**CTHT_0025650 (Triosephosphate isomerase) in Chaetomium thermophilum**

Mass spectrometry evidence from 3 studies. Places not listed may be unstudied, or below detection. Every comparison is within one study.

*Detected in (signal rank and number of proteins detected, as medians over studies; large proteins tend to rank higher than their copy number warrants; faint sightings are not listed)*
cultured cells | rank 130 of 5000 (1 study)
mycelium | rank 420 of 3700 (1 study)

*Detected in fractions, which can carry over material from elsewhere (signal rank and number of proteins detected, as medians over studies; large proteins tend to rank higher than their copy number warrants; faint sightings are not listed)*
cultured cells, high-molecular-weight SEC fractions | rank 700 of 3000 (1 study)